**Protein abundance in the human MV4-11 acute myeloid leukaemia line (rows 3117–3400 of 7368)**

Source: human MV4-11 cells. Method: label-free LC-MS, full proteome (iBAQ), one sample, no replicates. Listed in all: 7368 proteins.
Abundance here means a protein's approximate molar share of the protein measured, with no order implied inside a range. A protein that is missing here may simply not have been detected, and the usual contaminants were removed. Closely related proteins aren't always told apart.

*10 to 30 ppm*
- AAAS
- AAK1
- ABCB7
- ABRACL
- ACAP2
- ACBD6
- ACOT9
- ACSS2
- ACTR10
- ACTR1B
- AGL
- AKT2
- ALDH5A1
- ALG8
- ALG9
- ALOX12
- ANKRD28
- APOBEC3C
- APOBR
- ARAF
- ARHGEF7
- ATP6V0A2
- ATRN
- BARGIN
- BAZ1A
- BCL2L2
- BLOC1S4
- BNIP1
- CCNB2
- CCNT1
- CD2AP
- CD82
- CDC27
- CDK4
- CEBPZ
- CEP170
- CERT1
- CHAF1B
- CHAMP1
- CHUK
- CIAO2A
- CLPTM1L
- CMAS
- COG5
- COMMD2
- COMMD7
- COMMD9
- COX15
- CPD
- CTDP1
- CTH
- CTPS2
- CTU1
- CUSTOS
- CXorf38
- CXXC1
- CYP20A1
- DCAF16
- DDX27
- DDX28
- DFFA
- DGKA
- DHX36
- DIAPH2
- DNAJC11
- DNTTIP2
- DOK3
- DPH1
- DTNBP1
- DYNC1LI2
- EIF2AK2
- EIF2D
- EIF4A2
- EIF4E2
- EML3
- EML4
- EPB41
- EPDR1
- EPS15
- ERAP2
- ETFDH
- EXOC2
- EXOC8
- FAM114A2
- FBXL20
- FBXO3
- FLI1
- FNDC3B
- FYB1
- GADD45GIP1
- GALK2
- GALNS
- GALNT2
- GCLM
- GGPS1
- GINS2
- GK/GK3
- GLIPR2
- GNE
- GOLGA2
- GOLPH3
- GPCPD1
- GPKOW
- GRSF1
- GSKIP
- GTPBP4
- H6PD
- HDAC3
- HEATR3
- HINT3
- HLA-B
- HTATSF1
- IL4I1
- INTS13
- IRF5
- KAT7
- KIF11
- KIF4A
- KRI1
- L3HYPDH
- LDAF1
- LEMD3
- LRRC8D
- LTA4H
- MAEA
- MAP3K2
- MAPK9
- MED21
- MEPCE
- METTL14
- METTL26
- MGMT
- MMAA
- MMP14
- MMS19
- MMTAG2
- MND1
- MNDA
- MT-ND5
- MTIF2
- MYBPH
- NAA20
- NAAA
- NAGK
- NCK1
- NDUFB6
- NEDD8-MDP1
- NEMP1
- NENF
- NLE1
- NOC3L
- NSMCE3
- NSRP1
- NT5DC1
- NUDT16L1
- NUDT8
- NUMB
- NUP42
- OAT
- OGFOD1
- OSBPL5
- OTULIN
- PDCD2L
- PDPK1/PDPK2P
- PDXK
- PELO
- PHAX
- PHKB
- PIGS
- PLCB2
- PLSCR1
- PLXNB2
- POLR3C
- POLR3E
- POLR3F
- PPIL4
- PPOX
- PPP1R18
- PRAM1
- PREX1
- PRKAR1A
- PRKCH
- PTMS
- PTPN23
- PUM2
- QNG1
- QTRT2
- RAB24
- RABGAP1L
- RAF1
- RALB
- RANBP10
- RANGRF
- RBM27
- RDH14
- REL
- RFLNB
- RFX1
- RHOC
- RNF138
- RNGTT
- RPP38
- RPTOR
- RTN4
- RYBP
- SAP30
- SAR1B
- SATB2
- SCAF8
- SDF2L1
- SEC24B
- SELL
- SENP3
- SFSWAP
- SFT2D3
- SH3GLB2
- SKIC8
- SLBP
- SLC25A40
- SLC35B2
- SLC35E1
- SLC38A5
- SMYD5
- SPIN1
- SPRYD7
- SQSTM1
- SRA1
- STEEP1
- STRN4
- SUDS3
- SULT1A1
- SURF6
- TAB1
- TAF6
- TARBP1
- TBCC
- TCF7
- TDG
- TELO2
- TGFB1
- THAP4
- TIMM10B
- TIPIN
- TLK2
- TMEM161A
- TMEM9B
- TMX2
- TOR1AIP2
- TPMT
- TRAF2
- TRAPPC13
- TRAPPC6B
- TRAPPC8
- TREX1
- TRUB1
- TUBGCP2
- UAP1
- UBQLN2
- UBR7
- URI1
- USP19
- USP3
- USP4
- USP47
- USP9X
- UTP25
- VPS18
- VPS37A
- VTI1A
- WASHC3
- WASHC4
- WDR33
- WDR36
- WDR89
- WDR91
- WIPI2
- WIZ
- WWP2
- XAB2
- XPO6
- XRN1
- YME1L1
- ZNF330
- ZNF346